Parg, Poly(ADP-ribose) glycohydrolase, Mus musculus

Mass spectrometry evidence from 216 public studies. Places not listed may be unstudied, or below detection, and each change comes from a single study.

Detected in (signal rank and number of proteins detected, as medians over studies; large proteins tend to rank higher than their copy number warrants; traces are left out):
spermatocytes — rank 1100 of 7000 (1 study)
mini-oocytes — rank 1400 of 6000 (1 study)
spermatogonia — rank 1600 of 5900 (2 studies, 1400 to 1900)
oocytes — rank 1500 of 4700 (2 studies, 1000 to 2000)
activated CD4+ T cells — rank 1500 of 4600 (2 studies, 1000 to 1900)
round spermatids — rank 1700 of 6100 (2 studies, 1200 to 2200)
forearm bone — rank 1700 of 6400 (1 study)
lymph node T cells — rank 1900 of 7000 (1 study)
femur — rank 1900 of 6200 (1 study)
calvaria — rank 1600 of 4600 (1 study)
midbrain — rank 1800 of 5100 (1 study)
pelvis — rank 2000 of 6100 (1 study)
ML-1 cells — rank 2100 of 7000 (1 study)
B16-F10 cells — rank 2300 of 7400 (1 study)
C2C12 cells — rank 2300 of 7200 (1 study)
embryo head — rank 2400 of 7400 (1 study)
B cells — rank 2300 of 6800 (2 studies, 1700 to 2900)
Th2 cells — rank 2400 of 7200 (2 studies)
activated B cells — rank 2500 of 7800 (2 studies, 2100 to 2900)
naive CD4+ T cells — rank 1800 of 4200 (2 studies, 1200 to 2400)
somites — rank 2500 of 7500 (1 study)
pre-B cells — rank 1600 of 3100 (1 study)
retinal progenitor cells — rank 2000 of 4700 (1 study)
blood progenitor cells — rank 2600 of 8300 (1 study)
anterior presomitic mesoderm — rank 2600 of 7500 (1 study)
posterior presomitic mesoderm — rank 2600 of 7400 (1 study)
gastruloids — rank 2100 of 5000 (1 study)
γδT17 cells — rank 2400 of 6100 (1 study)
neuroblastoma tumor — rank 2900 of 8200 (2 studies, 2300 to 3400)
T cells — rank 2600 of 6800 (2 studies, 1800 to 3500)
cortex — rank 2600 of 6700 (1 study)
MH22a cells — rank 2600 of 6300 (1 study)
full-grown oocytes — rank 2000 of 3800 (2 studies, 1800 to 2300)
spinal cord stem cell cultures — rank 2300 of 4900 (1 study)
testis — rank 2700 of 6600 (6 studies, 1300 to 3100)
embryonic stem cells — rank 2400 of 5200 (21 studies, middle half 2100 to 2600)
alveolar macrophages — rank 2200 of 4000 (1 study)
tenocytes — rank 2800 of 6200 (1 study)
bone marrow inflammatory monocytes — rank 2900 of 6700 (1 study)
hippocampal neurons — rank 3200 of 8000 (1 study)
activated splenocytes — rank 2500 of 5000 (1 study)
pluripotent stem cells — rank 3000 of 7000 (1 study)
retina — rank 2900 of 6500 (4 studies, 2100 to 4300)
thymus — rank 3200 of 7800 (3 studies, 2400 to 3500)
CD4+ T cells — rank 3000 of 7100 (6 studies, 2500 to 3900)
mast cells — rank 2900 of 6600 (1 study)
B16 cells — rank 2700 of 5600 (1 study)
embryo — rank 2700 of 5400 (2 studies, 2400 to 3000)
CD8+ T cells — rank 3000 of 6800 (9 studies, middle half 2700 to 3400)
CGR8 cells — rank 2900 of 6000 (1 study)
spleen B cells — rank 2900 of 5900 (2 studies, 2600 to 3100)
ovary — rank 3400 of 7900 (1 study)
cortical GFP-negative cells — rank 2200 of 3200 (1 study)
RAW264.7 cells — rank 2300 of 3700 (2 studies, 620 to 4100)
blastocyst — rank 2600 of 4400 (3 studies, 2000 to 3600)
bone marrow pro/pre-B cells — rank 2500 of 4200 (1 study)
head — rank 3000 of 5800 (1 study)
bone marrow — rank 3500 of 7600 (2 studies, 3100 to 3900)
E0771 cells — rank 3100 of 6000 (1 study)
cardiac outflow tract — rank 3200 of 6200 (1 study)
cytotoxic T cells — rank 3300 of 6600 (5 studies, 2900 to 3600)
diaphragm — rank 3200 of 6100 (1 study)
lung fibroblasts — rank 3500 of 7100 (1 study)
glomeruli — rank 4100 of 9700 (1 study)
Th17 cells — rank 3200 of 6000 (1 study)
preCFU-E bone marrow progenitors — rank 2800 of 4400 (1 study)
striatum — rank 3700 of 7800 (3 studies, 1600 to 5500)
podocytes — rank 3700 of 7400 (1 study)
bone marrow neutrophils — rank 2800 of 4200 (1 study)
colon epithelial cells — rank 3700 of 7300 (2 studies, 3300 to 4100)
large intestine — rank 3700 of 7300 (1 study)
NIH-3T3 cells — rank 3600 of 6800 (2 studies, 3000 to 4200)
Ba/F3 cells — rank 3200 of 5300 (2 studies, 3000 to 3300)
spinal cord macrophages — rank 4000 of 8400 (1 study)
iKras PDAC cells — rank 3200 of 5100 (1 study)
IMG microglial cells — rank 3900 of 7700 (2 studies, 3600 to 4200)
NSC-34 cells — rank 3500 of 6300 (1 study)
bone marrow-derived macrophages — rank 3900 of 7800 (3 studies, 3100 to 4000)
AML cells — rank 3300 of 5600 (1 study)
pancreatic epithelial cells — rank 3300 of 5400 (1 study)
blood myeloid cells — rank 3500 of 6000 (1 study)
small intestine — rank 3200 of 5200 (1 study)
BMA3.1A7 cells — rank 3400 of 5500 (1 study)
soleus muscle — rank 3100 of 4800 (1 study)
pancreatic islets — rank 4200 of 8500 (2 studies, 3900 to 4500)
spleen — rank 4100 of 8100 (7 studies, 3600 to 4800)
BV-2 cells — rank 3900 of 7100 (2 studies, 2700 to 5000)
Hepa 1-6 cells — rank 4100 of 7800 (1 study)
lung — rank 4000 of 7400 (6 studies, 2400 to 5500)
natural killer cells — rank 3200 of 4600 (1 study)
primary myoblasts — rank 3600 of 6000 (1 study)
cortical neurons — rank 3400 of 5500 (3 studies, 3100 to 3500)
fibroblasts — rank 3800 of 6400 (2 studies, 2900 to 4600)
embryonic fibroblasts — rank 3900 of 6900 (12 studies, middle half 3400 to 4600)
pancreatic cancer cells — rank 4000 of 7100 (1 study)
heart — rank 3300 of 4900 (1 study)
N9 microglia — rank 3800 of 6300 (1 study)
kidney — rank 3900 of 6700 (4 studies, 3100 to 5200)
MutuDC cells — rank 3900 of 6400 (1 study)
immortalized bone marrow-derived macrophages — rank 3900 of 6300 (1 study)
skin fibroblasts — rank 3600 of 5400 (1 study)
neocortex — rank 3600 of 5100 (1 study)
cerebral cortex — rank 4300 of 7200 (3 studies, 4100 to 4600)
Neuro-2a cells — rank 4400 of 7200 (2 studies, 3600 to 5200)
preosteoclasts — rank 3800 of 5600 (1 study)
intestinal epithelial cells — rank 4400 of 7300 (1 study)
microglia — rank 4400 of 7200 (4 studies, 4000 to 6300)
liver — rank 4400 of 7200 (15 studies, middle half 4100 to 4700)
hepatoma cells — rank 4900 of 8600 (1 study)
hippocampus — rank 4500 of 7500 (4 studies, 2900 to 5400)
thalamus — rank 4900 of 8800 (1 study)
colon — rank 5200 of 9400 (2 studies, 5100 to 5200)
LM3 cells — rank 4000 of 5800 (1 study)
forebrain — rank 4600 of 7600 (1 study)
gonadal adipose tissue — rank 4300 of 6400 (1 study)
muscle stem cells — rank 4500 of 6900 (1 study)
stomach — rank 4800 of 7700 (2 studies, 4000 to 5700)
cortical astrocytes — rank 4500 of 6500 (1 study)
MIN6 cells — rank 5200 of 8300 (1 study)
pancreas — rank 5000 of 7400 (2 studies, 4700 to 5300)
gonadal white adipocytes — rank 5300 of 7600 (1 study)

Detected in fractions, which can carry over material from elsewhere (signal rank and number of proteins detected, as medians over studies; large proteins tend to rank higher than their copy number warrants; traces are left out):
brain endothelial cells, extracellular vesicles — rank 760 of 4900 (1 study)
embryonic stem cells, chromatin — rank 1800 of 7900 (1 study)
C2C12 cells, cytoplasm — rank 2000 of 6900 (1 study)
bone marrow, cytoplasm — rank 2200 of 7300 (1 study)

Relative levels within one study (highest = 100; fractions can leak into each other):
sciatic nerve 100, paw skin 13, dorsal root ganglion 10, dorsal spinal cord 4
fractions of neural stem cells: cytosol 100, whole 67, nucleus 34

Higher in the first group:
4F mini-oocytes (day 21) vs in vivo fully grown oocytes [oocyte-like cells (mini-oocytes) induced in culture from mouse embryonic stem cells vs fully grown oocytes collected from ovaries of mice]: 1.9x (n=3)
8F mini-oocytes (day 21) vs in vivo fully grown oocytes [oocyte-like cells (mini-oocytes) induced in culture from mouse embryonic stem cells vs fully grown oocytes collected from ovaries of mice]: 1.8x (n=3)
Ube2h conditional knockout (Vav1-Cre) vs wild type [sorted blood reticulocytes of mice]: 1.4x (n=3)
Maea conditional knockout (Vav1-Cre) vs wild type [sorted blood reticulocytes of mice]: 1.4x (n=2)

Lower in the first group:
4 weeks vs 1 week of age [brain of C57BL/6J mice]: 1.6x (n=9)
DSS colitis day 80 vs healthy [decellularized extracellular matrix of colon from mice]: quantified only in healthy (n=5)
CYLD-deficient vs wild-type, day 3 of reprogramming [mouse embryonic fibroblasts and early iPSC colonies during reprogramming with Yamanaka factors]: 1.8x (n=3)
CYLD-deficient vs wild-type, day 4 of reprogramming [mouse embryonic fibroblasts and early iPSC colonies during reprogramming with Yamanaka factors]: 1.7x (n=3)
Lonp1 siRNA knockdown (48 h) vs non-targeting siRNA [immortalized mouse embryonic fibroblasts]: quantified only in control (n=3)
Clpp knockout plus Lonp1 knockdown vs control [immortalized mouse embryonic fibroblasts]: quantified only in control (n=3)
4 weeks vs 1 week of age [kidney of C57BL/6J mice]: 1.7x (n=10)
zygotene vs leptotene spermatocytes [sorted male germ cells from mouse testis]: 1.5x (n=3)

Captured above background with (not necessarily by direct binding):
astrocyte TurboID pull-down vs tdTomato control pull-down, both PBS-injected [streptavidin pull-downs of biotinylated proteins from cortex of adult mice with astrocyte-specific AAV expression]: quantified only in TurboID PBS (n=3)
astrocyte TurboID pull-down vs tdTomato control pull-down, both LPS-injected [streptavidin pull-downs of biotinylated proteins from cortex of adult mice with astrocyte-specific AAV expression]: quantified only in TurboID LPS (n=3)
Advillin-Cre TurboID vs Cre-negative control, both given biotin water [streptavidin pull-downs from L3-L5 dorsal root ganglia of adult mice fed biotin water]: 4.6x (n=8)
LysoTag lysosome IP vs mock IP [anti-HA pull-downs from homozygous VPS35 D620N knock-in mouse embryonic fibroblasts]: 6.4x (n=6)

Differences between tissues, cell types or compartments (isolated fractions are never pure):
nucleus vs whole cell input [mouse neural stem cells]: 2x lower (n=4)
nucleus vs cytosol [mouse neural stem cells]: 3.1x lower (n=4)

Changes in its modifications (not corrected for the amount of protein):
S135 phosphorylation (O88622): ruxolitinib and EPO vs EPO alone, wild-type JAK2 [mouse Ba/F3 pro-B cells expressing JAK2]: 2.2x lower (n=4)
S135 phosphorylation (O88622): 4OHT induction of cRAF-ErT2 (2 h) vs non-induced, both with DMSO [Erk1-knockout, Erk2-null mouse embryonic stem cells expressing analogue-sensitive Erk2 Q103A and inducible cRAF-ErT2]: 1.5x higher (n=3)
S135 phosphorylation (O88622): 1-NM-PP1 vs DMSO pretreatment, both with 4OHT induction [Erk1-knockout, Erk2-null mouse embryonic stem cells expressing analogue-sensitive Erk2 Q103A and inducible cRAF-ErT2]: 1.4x lower (n=3)
S135 phosphorylation (O88622): 32 °C vs 37 °C, both in 350 mOsm/l medium [quiescent primary lung fibroblasts from mice, grown to confluence in culture]: 1.6x higher (n=2)
S195 phosphorylation (O88622): Fgfr2 lacking exon 18 overexpression vs GFP [mouse NMuMG mammary epithelial cells stably expressing the indicated construct]: 5.7x lower (n=4)
S256 and/or S259 phosphorylation (O88622): ruxolitinib and EPO vs EPO alone, wild-type JAK2 [mouse Ba/F3 pro-B cells expressing JAK2]: 2.6x higher (n=4)
S286 phosphorylation (O88622): JAK2 V617F vs wild-type JAK2, both untreated [mouse Ba/F3 pro-B cells expressing JAK2]: 1.7x lower (n=4)
S286 phosphorylation (O88622): 32 °C vs 37 °C, both in 350 mOsm/l medium [quiescent primary lung fibroblasts from mice, grown to confluence in culture]: 2.2x higher (n=2)
S293 phosphorylation (O88622): JAK2 V617F vs wild-type JAK2, both untreated [mouse Ba/F3 pro-B cells expressing JAK2]: quantified only in V617F untreated (n=4)
S293 phosphorylation (O88622): 30 min of epiblast-like cell induction vs untreated [mouse embryonic stem cells (E14TG2a) differentiated towards epiblast-like cells]: 4.8x higher (n=4)
S293 phosphorylation (O88622): 72 h of epiblast-like cell induction vs untreated [mouse embryonic stem cells (E14TG2a) differentiated towards epiblast-like cells]: 2.4x higher (n=4)
S297 phosphorylation (O88622): insulin (100 nM, 10 min) vs no insulin, in control cells [mouse 3T3-L1 adipocytes differentiated in culture]: 5.2x higher (n=6)
S297 phosphorylation (O88622): insulin (100 nM, 10 min) vs no insulin, in dexamethasone-treated cells [mouse 3T3-L1 adipocytes differentiated in culture]: 3.9x higher (n=4)
S297 phosphorylation (O88622): insulin (100 nM, 10 min) vs no insulin, in TNF-treated cells [mouse 3T3-L1 adipocytes differentiated in culture]: 2.9x higher (n=4)
S297 phosphorylation (O88622): insulin (100 nM, 10 min) vs no insulin, in MPQ-treated cells [mouse 3T3-L1 adipocytes differentiated in culture]: 4.7x higher (n=4); this study has 3 more such comparisons
S297 phosphorylation (O88622): JAK2 V617F vs wild-type JAK2, both untreated [mouse Ba/F3 pro-B cells expressing JAK2]: 1.8x higher (n=4)
S297 phosphorylation (O88622): EPO vs untreated, wild-type JAK2 [mouse Ba/F3 pro-B cells expressing JAK2]: 2.6x higher (n=4)
S297 phosphorylation (O88622): ruxolitinib and EPO vs EPO alone, wild-type JAK2 [mouse Ba/F3 pro-B cells expressing JAK2]: 3.2x lower (n=4)
S297 phosphorylation (O88622): Ybx1 shRNA knockdown vs non-targeting shRNA [mouse Ba/F3 pro-B cells expressing JAK2 V617F]: 1.6x lower (n=4)
S297 phosphorylation (O88622): quizartinib (24 h) vs untreated [mouse Ba/F3 cells expressing FLT3-ITD with the insertion in the juxtamembrane domain]: 3.6x lower (n=4)
S297 phosphorylation (O88622): day 3 vs day 1 after plating, Erk1 R84H [mouse NIH3T3 cell clones stably expressing human Erk1]: 3.9x higher (n=3)
S311 phosphorylation (O88622): 450 mOsm/l medium vs 350 mOsm/l control, both at 37 °C [quiescent primary lung fibroblasts from mice, grown to confluence in culture]: 1.5x higher (n=2)
S318 phosphorylation (O88622): 4OHT induction of cRAF-ErT2 (2 h) vs non-induced, both with DMSO [Erk1-knockout, Erk2-null mouse embryonic stem cells expressing analogue-sensitive Erk2 Q103A and inducible cRAF-ErT2]: 3.7x higher (n=3)
S318 phosphorylation (O88622): 1-NM-PP1 vs DMSO pretreatment, both with 4OHT induction [Erk1-knockout, Erk2-null mouse embryonic stem cells expressing analogue-sensitive Erk2 Q103A and inducible cRAF-ErT2]: 2.5x lower (n=3)
T197 phosphorylation (O88622): Fgfr2 lacking exon 18 overexpression vs GFP [mouse NMuMG mammary epithelial cells stably expressing the indicated construct]: quantified only in GFP control (n=4)
Y143 phosphotyrosine (O88622): Fgfr2 lacking exon 18 vs full-length Fgfr2 [mouse NMuMG mammary epithelial cells stably expressing the indicated construct]: 1.7x higher (n=3)